**Streptomyces coelicolor SCO4873, Class I SAM-dependent methyltransferase**

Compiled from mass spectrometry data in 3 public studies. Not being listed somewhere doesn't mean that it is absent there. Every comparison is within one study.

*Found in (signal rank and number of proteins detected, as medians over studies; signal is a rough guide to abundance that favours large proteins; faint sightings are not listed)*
cultured cells; #720 of 1900 (2 studies, 160 to 1300)

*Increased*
65 h vs 33 h after inoculation (after vs before phosphate depletion) [mycelium of Streptomyces coelicolor M1152 from batch fermentations]: quantified only in M1152 65 h (n=3)
strain 2H1A vs wild type [Streptomyces coelicolor colonies grown on SFM agar]: 3.2x (n=3)
strain 8H1B vs wild type [Streptomyces coelicolor colonies grown on SFM agar]: 4.2x (n=3)
strain 9H1B vs wild type [Streptomyces coelicolor colonies grown on SFM agar]: 4.1x (n=3)

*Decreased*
strain 2H1I vs wild type [Streptomyces coelicolor colonies grown on SFM agar]: 3.6x (n=3)
strain 9H1A vs wild type [Streptomyces coelicolor colonies grown on SFM agar]: 3.3x (n=3)